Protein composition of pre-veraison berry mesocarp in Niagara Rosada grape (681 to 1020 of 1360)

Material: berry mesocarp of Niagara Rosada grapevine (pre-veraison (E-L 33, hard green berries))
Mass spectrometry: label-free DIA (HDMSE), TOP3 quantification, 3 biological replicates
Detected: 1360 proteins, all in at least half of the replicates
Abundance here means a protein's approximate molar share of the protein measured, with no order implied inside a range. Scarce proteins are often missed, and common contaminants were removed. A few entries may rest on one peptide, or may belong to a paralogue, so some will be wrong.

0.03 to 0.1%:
cob2 (Cytochrome b); petB (Cytochrome b6); VIT_00s0179g00300 (SAM_MPBQ_MSBQ_MT domain-containing protein); VIT_00s0199g00190 (14_3_3 domain-containing protein); VIT_00s0323g00080 (Elongation factor G, chloroplastic); VIT_00s0332g00160 (NADH-quinone oxidoreductase subunit D domain-containing protein); VIT_00s0391g00070 (Phospho-2-dehydro-3-deoxyheptonate aldolase); VIT_00s0615g00010 (PKS_ER domain-containing protein); VIT_00s0734g00030 (Uncharacterized protein); VIT_00s0759g00010 (Hydroxymethylbilane synthase); VIT_00s0771g00020 (Uncharacterized protein); VIT_00s1355g00010 (ATP-dependent Clp protease proteolytic subunit); VIT_01s0010g02750 (Lipoxygenase); VIT_01s0010g03620 (Chlorophyll a-b binding protein, chloroplastic); VIT_01s0011g00570 (X8 domain-containing protein); VIT_01s0011g01900 (GST C-terminal domain-containing protein); VIT_01s0011g03410 (Ubiquitin receptor RAD23); VIT_01s0011g05330 (ENTH domain-containing protein); VIT_01s0011g05860 (Aspartate-semialdehyde dehydrogenase); VIT_01s0011g06600 (Glutamate decarboxylase); VIT_01s0011g06630 (Eukaryotic translation initiation factor 3 subunit I); VIT_01s0026g00220 (Aldedh domain-containing protein); VIT_01s0026g02650 (K Homology domain-containing protein); VIT_01s0127g00740 (Pterin-binding domain-containing protein); VIT_01s0137g00180 (Very-long-chain 3-oxoacyl-CoA reductase 1); VIT_01s0150g00400 (Calnexin-like 1); VIT_02s0012g01250 (Mitochondrial carnitine/acylcarnitine carrier-like protein); VIT_02s0012g01330 (Arf-GAP domain-containing protein); VIT_02s0012g02660 (PCI domain-containing protein).
VIT_02s0025g00100 (Beta-adaptin-like protein); VIT_02s0025g00310 (S10_plectin domain-containing protein); VIT_02s0025g02010 (PCI domain-containing protein); VIT_02s0025g02440 (Uncharacterized protein); VIT_02s0025g03540 (Tubulin beta chain); VIT_02s0025g03600 (Glutathione peroxidase); VIT_02s0025g05140 (ATP-dependent Clp protease proteolytic subunit); VIT_02s0087g00770 (ABC transporter E family member 2); VIT_03s0038g00280 (Cysteine protease RD19A); VIT_03s0038g01820 (Translocon-associated protein subunit alpha); VIT_03s0038g02320 (L-ascorbate peroxidase); VIT_03s0038g03120 (Iso_dh domain-containing protein); VIT_03s0063g02420 (Ras-related protein Rab7); VIT_03s0091g00700 (ATP-dependent Clp protease proteolytic subunit); VIT_04s0008g01430 (Aminopeptidase); VIT_04s0008g02460 (Plasma membrane ATPase); VIT_04s0008g03770 (Aspartate aminotransferase); VIT_04s0008g05810 (Aldedh domain-containing protein); VIT_04s0008g06320 (Protein MEMO1); VIT_04s0023g00780 (Membrane-associated 30 kDa protein, chloroplastic); VIT_04s0023g00820 (ER membrane protein complex subunit 10); VIT_04s0023g01300 (Xaa-Pro aminopeptidase); VIT_04s0023g03190 (Peptidyl-prolyl cis-trans isomerase); VIT_04s0043g00440 (Ribosomal_S7 domain-containing protein); VIT_04s0043g00720 (Pyruvate dehydrogenase E1 component subunit beta); VIT_04s0044g01670 (Methyltransferase PMT26); VIT_04s0210g00220 (Ubiquitin-like domain-containing protein); VIT_05s0020g04480 (Pyruvate kinase); VIT_05s0051g00870 (Glutathione reductase).
VIT_05s0062g00130 (Protein transport protein SEC23); VIT_06s0004g00830 (Serine/threonine-protein phosphatase); VIT_06s0004g01160 (Formate--tetrahydrofolate ligase); VIT_06s0004g03890 (Histone H4); VIT_06s0004g04280 (ADF-H domain-containing protein); VIT_06s0004g04800 (Triosephosphate isomerase, cytosolic); VIT_06s0004g05230 (NAD(P)-bd_dom domain-containing protein); VIT_06s0004g05430 (Tropinone reductase-like, chloroplastic); VIT_06s0004g05870 (Tubulin beta chain); VIT_06s0009g01080 (5-methyltetrahydropteroyltriglutamate--homocysteine S-methyltransferase); VIT_06s0009g02550 (Protein groES); VIT_06s0061g00460 (Lactoylglutathione lyase); VIT_06s0080g00400 (Ribosomal protein); VIT_06s0080g00880 (Nicalin); VIT_07s0005g00010 (Glutathione transferase); VIT_07s0005g01100 (Importin subunit alpha); VIT_07s0005g03980 (RRM domain-containing protein); VIT_07s0005g04300 (G3BP-like protein); VIT_07s0005g04440 (Epimerase domain-containing protein); VIT_07s0005g04750 (Succinate dehydrogenase subunit 6, mitochondrial); VIT_07s0031g00210 (Polyadenylate-binding protein); VIT_07s0031g01330 (alanine--glyoxylate transaminase); VIT_07s0031g02480 (Beta-galactosidase); VIT_08s0007g01700 (Mitochondrial uncoupling protein 1); VIT_08s0007g02350 (LEA_2 domain-containing protein); VIT_08s0007g02580 (UBC core domain-containing protein); VIT_08s0007g03390 (Cell division protein FtsZ-like 2-1, chloroplastic); VIT_08s0007g03620 (60S acidic ribosomal protein P2B); VIT_08s0007g06390 (enoyl-[acyl-carrier-protein] reductase (NADH)).
VIT_08s0007g06710 (Aha1_N domain-containing protein); VIT_08s0007g09010 (S-formylglutathione hydrolase); VIT_08s0040g02710 (UDP-glucuronate decarboxylase); VIT_08s0056g01150 (NADH-cytochrome b5 reductase); VIT_08s0058g00570 (Macrophage migration inhibitory factor-like); VIT_08s0058g00820 (Uncharacterized protein); VIT_08s0058g01360 (EGF_CA domain-containing protein); VIT_09s0002g01800 (Acetyltransferase component of pyruvate dehydrogenase complex); VIT_09s0002g02150 (CAF1C_H4-bd domain-containing protein); VIT_09s0002g02560 (Ribosomal_L28e domain-containing protein); VIT_09s0002g03200 (Mitochondrial-processing peptidase subunit alpha); VIT_09s0002g03250 (Profilin); VIT_09s0002g04220 (Ras-related protein Rab7); VIT_09s0002g05950 (Cytochrome c domain-containing protein); VIT_09s0002g06000 (Cytochrome c oxidase subunit 5b-2, mitochondrial); VIT_09s0002g06660 (RNA helicase); VIT_09s0018g01140 (Protein-serine/threonine phosphatase); VIT_09s0018g01190 (Shikimate O-hydroxycinnamoyltransferase); VIT_09s0018g01920 (Exo84_C domain-containing protein); VIT_10s0003g01610 (Ras-related protein RIC2); VIT_10s0003g03830 ((S)-2-hydroxy-acid oxidase); VIT_10s0042g00150 (Prefoldin subunit 5); VIT_10s0071g01100 (Alpha-galactosidase); VIT_10s0597g00030 (Thioredoxin domain-containing protein); VIT_11s0016g00020 (Eukaryotic translation initiation factor 5A); VIT_11s0016g00290 (Pectinesterase); VIT_11s0016g01340 (Stress-response A/B barrel domain-containing protein); VIT_11s0016g02680 (Asparagine--tRNA ligase); VIT_11s0016g02950 (Profilin).
VIT_11s0016g03440 (Lactoylglutathione lyase); VIT_11s0037g00070 (Aldedh domain-containing protein); VIT_11s0037g00490 (MI domain-containing protein); VIT_11s0052g00660 (Glucose-6-phosphate 1-epimerase); VIT_11s0103g00550 (Subtilisin-like protease SBT2.5); VIT_11s0149g00030 (Transmembrane 9 superfamily member); VIT_12s0035g01150 (Uncharacterized protein); VIT_12s0035g01740 (Dynamin GTPase); VIT_12s0057g00670 (HATPase_c domain-containing protein); VIT_12s0059g00230 (AB hydrolase-1 domain-containing protein); VIT_12s0059g01060 (Fatty acid hydroperoxide lyase 1); VIT_13s0019g02530 (Cucumisin); VIT_13s0064g01390 (Ribosomal_L6e_N domain-containing protein); VIT_13s0067g01710 (S1 motif domain-containing protein); VIT_13s0067g02060 (Lipoyl-binding domain-containing protein); VIT_13s0139g00170 (Uridine 5'-monophosphate synthase); VIT_13s0147g00220 (ACT domain-containing protein); VIT_13s0158g00080 (Carboxypeptidase); VIT_14s0006g01080 (Protein kinase domain-containing protein); VIT_14s0006g02820 (Mannose-6-phosphate isomerase); VIT_14s0030g01720 (ChrR-like cupin domain-containing protein); VIT_14s0030g01810 (40S ribosomal protein S3a); VIT_14s0036g00050 (DUF3700 domain-containing protein); VIT_14s0060g00820 (Epimerase domain-containing protein); VIT_14s0060g01510 (Importin subunit alpha); VIT_14s0060g02270 (TCTP domain-containing protein); VIT_14s0060g02340 (Luminal-binding protein 5); VIT_14s0060g02410 (ACB domain-containing protein); VIT_14s0066g01410 (Peptidylprolyl isomerase).
VIT_14s0068g00720 (Ribonuclease); VIT_14s0068g01280 (V-type proton ATPase subunit C); VIT_14s0068g01960 (Acetolactate synthase); VIT_14s0108g00510 (NAP1-related protein 2); VIT_14s0108g01330 (Chorismate mutase); VIT_14s0128g00370 (Serine--tRNA ligase); VIT_14s0171g00430 (Prohibitin); VIT_14s0171g00490 (Glucose-6-phosphate 1-dehydrogenase); VIT_15s0021g00570 (Acyl carrier protein); VIT_15s0046g02000 (Polygalacturonase); VIT_15s0046g03030 (C2 domain-containing protein); VIT_15s0046g03200 (RNA helicase); VIT_15s0048g02580 (Pyruvate dehydrogenase E1 component subunit alpha); VIT_16s0039g01490 (Uncharacterized protein); VIT_16s0039g01860 (RRM domain-containing protein); VIT_16s0050g00830 (BAHD acyltransferase DCR); VIT_16s0050g01510 (Protein SGT1-like B); VIT_16s0050g01580 (Glycosyltransferase); VIT_16s0098g01580 (Luminal-binding protein 5); VIT_16s0100g00300 (PKS_ER domain-containing protein); VIT_17s0000g00290 (Alpha-mannosidase); VIT_17s0000g01740 (Putative aspartyl aminopeptidase); VIT_17s0000g01780 (Mitochondrial pyruvate carrier); VIT_17s0000g02900 (ATP synthase subunit beta); VIT_17s0000g03570 (Small nuclear ribonucleoprotein E); VIT_17s0000g04910 (beta-aspartyl-peptidase); VIT_17s0000g05680 (PHB domain-containing protein); VIT_17s0000g07190 (Clp R domain-containing protein); VIT_17s0000g08390 (1-deoxy-D-xylulose-5-phosphate reductoisomerase).
VIT_17s0000g09780 (Peptide-methionine (S)-S-oxide reductase); VIT_18s0001g06720 (Rieske domain-containing protein); VIT_18s0001g09670 (WPP domain-containing protein); VIT_18s0001g09990 (Uncharacterized protein); VIT_18s0001g11140 (Peptidase_S9 domain-containing protein); VIT_18s0001g12240 (eRF1_1 domain-containing protein); VIT_18s0001g12290 (Outer envelope pore protein 24, chloroplastic); VIT_18s0001g14230 (Phosphotransferase); VIT_18s0001g14860 (SKP1-like protein); VIT_18s0164g00030 (ATP synthase delta chain, chloroplastic); VIT_19s0014g00160 (Chlorophyll a-b binding protein, chloroplastic); VIT_19s0014g00550 (TOM1-like protein 1); VIT_19s0014g01390 (Phosphoenolpyruvate carboxylase); VIT_19s0014g01640 (Malate dehydrogenase); VIT_19s0014g02480 (Probable bifunctional methylthioribulose-1-phosphate dehydratase/enolase-phosphatase E1 1); VIT_19s0014g03850 (Plastoquinol--plastocyanin reductase); VIT_19s0014g03920 (Ubiquitin carboxyl-terminal hydrolase); VIT_19s0015g01010 (Farnesyl pyrophosphate synthase 1); VIT_19s0085g00260 (Sulfurtransferase); VIT_19s0085g00820 (Inosine-5'-monophosphate dehydrogenase); VIT_19s0177g00360 (Trafficking protein particle complex subunit).

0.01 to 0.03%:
gdhA (Glutamate dehydrogenase); HT6 (Putative hexose transporter); VIT_00s0203g00140 (PB1 domain-containing protein); VIT_00s0225g00220 (MHD domain-containing protein); VIT_00s0267g00020 (Dynamin-type G domain-containing protein); VIT_00s0301g00170 (PKS_ER domain-containing protein); VIT_00s0373g00040 (Malate dehydrogenase); VIT_00s0880g00020 (Eukaryotic translation initiation factor 3 subunit D); VIT_00s1506g00010 (Uncharacterized protein); VIT_01s0011g03380 (Dihydrolipoamide acetyltransferase component of pyruvate dehydrogenase complex); VIT_01s0011g05230 (C2 domain-containing protein); VIT_01s0011g06130 (Endoplasmic reticulum transmembrane protein); VIT_01s0026g00990 (Pyruvate dehydrogenase E1 component subunit alpha); VIT_01s0026g02340 (Methyltransferase); VIT_01s0127g00720 (Carbonic anhydrase); VIT_01s0150g00640 (Uncharacterized protein); VIT_02s0012g01210 (M20_dimer domain-containing protein); VIT_02s0012g02460 (Malic enzyme); VIT_02s0025g01000 (V-type proton ATPase subunit E); VIT_02s0025g01580 (UDP-glucose 4-epimerase).
VIT_02s0025g02430 (HpcH_HpaI domain-containing protein); VIT_02s0025g03100 (PKS_ER domain-containing protein); VIT_02s0025g04050 (UBX domain-containing protein); VIT_02s0025g04730 (glyoxylate reductase (NADP(+))); VIT_03s0038g00750 (Ubiquitin fusion degradation protein 1-like); VIT_03s0038g02300 (Proteasome subunit alpha type); VIT_03s0038g02510 (glycerate dehydrogenase); VIT_03s0038g04360 (MPN domain-containing protein); VIT_03s0063g00810 (Abhydrolase_3 domain-containing protein); VIT_03s0063g00830 (Abhydrolase_3 domain-containing protein); VIT_03s0063g01290 (Fe2OG dioxygenase domain-containing protein); VIT_03s0091g00080 (S-methyl-5-thioribose kinase); VIT_03s0132g00200 (Methylmalonate-semialdehyde dehydrogenase (CoA acylating)); VIT_04s0008g01530 (SHSP domain-containing protein); VIT_04s0008g02580 (V-type proton ATPase catalytic subunit A); VIT_04s0008g02840 (Putative gamma-glutamylcyclotransferase); VIT_04s0008g03620 (ER membrane protein complex subunit 1); VIT_04s0008g05650 (Vesicle-associated membrane protein 711); VIT_04s0008g06490 (DUF2012 domain-containing protein); VIT_04s0008g06780 (Glutathione peroxidase).
VIT_04s0008g06880 (ER membrane protein complex subunit 4); VIT_04s0008g07320 (Protein-serine/threonine phosphatase); VIT_04s0023g00600 (Isopentenyl-diphosphate Delta-isomerase); VIT_04s0023g03170 (GDP-mannose 4,6-dehydratase); VIT_04s0044g01110 (Alcohol dehydrogenase 1); VIT_04s0044g01410 (Photosystem I reaction center subunit N, chloroplastic); VIT_04s0069g00300 (Uncharacterized protein); VIT_04s0079g00800 (DJ-1/PfpI domain-containing protein); VIT_04s0210g00180 (Iso_dh domain-containing protein); VIT_05s0020g02640 (Uncharacterized protein); VIT_05s0062g01080 (Eukaryotic translation initiation factor 3 subunit H); VIT_05s0077g02300 (UDP-glucuronate decarboxylase); VIT_06s0004g00500 (TOG domain-containing protein); VIT_06s0004g01310 (Enoyl-[acyl-carrier-protein] reductase [NADH], chloroplastic); VIT_06s0004g04090 (Ribosomal_L23eN domain-containing protein); VIT_06s0004g04570 (Actin); VIT_06s0004g05150 (Omp85 domain-containing protein); VIT_06s0004g05890 (Neutral ceramidase); VIT_06s0004g06390 (Glycosyltransferase); VIT_06s0004g06880 (RanBD1 domain-containing protein).
VIT_06s0080g00550 (RNA helicase); VIT_06s0080g00940 (CN hydrolase domain-containing protein); VIT_07s0005g02410 (Peptidyl-prolyl cis-trans isomerase); VIT_07s0005g02620 (Proline--tRNA ligase); VIT_07s0031g00050 (Uncharacterized protein); VIT_07s0031g01970 (PCI domain-containing protein); VIT_07s0031g02030 (RRM domain-containing protein); VIT_07s0129g01090 (ADP-ribosylation factor); VIT_07s0141g00390 (Glutathione reductase); VIT_07s0151g01110 (Ribosome-recycling factor, chloroplastic); VIT_08s0007g05710 (FAD-binding PCMH-type domain-containing protein); VIT_08s0007g07070 (RNA helicase); VIT_08s0007g07560 (Glucan endo-1,3-beta-D-glucosidase); VIT_08s0007g08310 (Galactinol--sucrose galactosyltransferase); VIT_08s0032g00890 (Fn3_like domain-containing protein); VIT_08s0040g00390 (Magnesium-protoporphyrin IX monomethyl ester (oxidative) cyclase); VIT_08s0040g02130 (t-SNARE coiled-coil homology domain-containing protein); VIT_08s0040g03360 (ADF-H domain-containing protein); VIT_08s0058g00870 (Protein LURP-one-related 15); VIT_09s0002g00340 (Alanine transaminase).
VIT_09s0002g01040 (Subtilisin-like protease SBT1.4); VIT_09s0002g02240 (Chaperonin CPN60-like 2, mitochondrial); VIT_09s0002g03620 (Malic enzyme); VIT_09s0002g06100 (MPN domain-containing protein); VIT_09s0018g02110 (O-fucosyltransferase family protein); VIT_10s0003g01640 (NAD(P)-binding domain-containing protein); VIT_10s0042g00950 (Succinate--CoA ligase); VIT_10s0042g01220 (Protein-synthesizing GTPase); VIT_11s0016g00830 (Methylthioribose-1-phosphate isomerase); VIT_11s0052g00030 (K Homology domain-containing protein); VIT_11s0118g00420 (Heparanase-like protein 3); VIT_12s0035g00240 (MORF/ORRM1/DAG-like MORF domain-containing protein); VIT_12s0035g00760 (ATP phosphoribosyltransferase); VIT_12s0055g01100 (3-hydroxyacyl-[acyl-carrier-protein] dehydratase); VIT_12s0057g01310 (O-fucosyltransferase family protein); VIT_12s0059g02470 (Peroxisome biogenesis protein 22); VIT_12s0134g00510 (Plastoquinol--plastocyanin reductase); VIT_12s0142g00610 (Citrate synthase); VIT_13s0019g03350 (Sedoheptulose-1,7-bisphosphatase, chloroplastic); VIT_13s0019g04230 (V-type proton ATPase subunit G).
VIT_13s0064g00170 (Ribosomal protein); VIT_13s0064g01260 (DRT100-like protein); VIT_13s0074g00210 (Pyruvate kinase); VIT_13s0156g00070 (RNA helicase); VIT_14s0030g02170 (EF-hand domain-containing protein); VIT_14s0060g00930 (Importin subunit alpha); VIT_14s0060g01920 (PUA domain-containing protein); VIT_14s0060g02160 (ATP-dependent Clp protease proteolytic subunit); VIT_14s0066g00100 (Protein SIEVE ELEMENT OCCLUSION B); VIT_14s0066g00180 (Ras-related protein RABB1b); VIT_14s0066g00450 (Altered inheritance of mitochondria protein 32); VIT_14s0068g01030 (Cytochrome b-c1 complex subunit Rieske, mitochondrial); VIT_14s0171g00090 (Uridine kinase); VIT_14s0171g00330 (Cytochrome c domain-containing protein); VIT_15s0045g00540 (Protein transport protein SEC23); VIT_15s0046g02010 (Mitogen-activated protein kinase); VIT_15s0046g02900 (Protein kinase domain-containing protein); VIT_15s0046g03570 (Short-chain dehydrogenase/reductase); VIT_15s0048g00220 (MSP domain-containing protein); VIT_16s0022g02320 (Phosphoglucomutase (alpha-D-glucose-1,6-bisphosphate-dependent)).
VIT_16s0039g01610 (V-type proton ATPase subunit H); VIT_16s0050g02180 (Pyruvate kinase); VIT_16s0098g00730 (Large ribosomal subunit protein uL6 alpha-beta domain-containing protein); VIT_17s0000g00580 (Calmodulin); VIT_17s0000g05800 (Aldedh domain-containing protein); VIT_17s0000g07650 (Aldedh domain-containing protein); VIT_17s0000g08170 (T-complex protein 1 subunit gamma); VIT_17s0000g08410 (Peroxisomal membrane protein PEX14); VIT_17s0000g09690 (Protein-L-isoaspartate O-methyltransferase); VIT_18s0001g00290 (4-coumarate--CoA ligase-like 5); VIT_18s0001g00360 (Phosphoprotein ECPP44); VIT_18s0001g02260 (Proteasome subunit beta); VIT_18s0001g06150 (Protein EXORDIUM); VIT_18s0001g06370 (PEROXIDASE_4 domain-containing protein); VIT_18s0001g07130 (GRAM domain-containing protein); VIT_18s0001g07230 (Protein CutA, chloroplastic); VIT_18s0001g13870 (DUF4005 domain-containing protein); VIT_18s0001g14450 (Ferredoxin--NADP reductase, chloroplastic); VIT_18s0072g00970 (PDZ domain-containing protein); VIT_18s0122g00890 (Dolichyl-diphosphooligosaccharide--protein glycosyltransferase subunit 1).
VIT_19s0014g03190 (Fiber protein Fb34); VIT_19s0015g01190 (UBC core domain-containing protein); VIT_19s0015g01400 (DNA damage-inducible protein 1); VIT_19s0085g01150 (Isocitrate dehydrogenase); VIT_19s0090g01000 (Uncharacterized protein).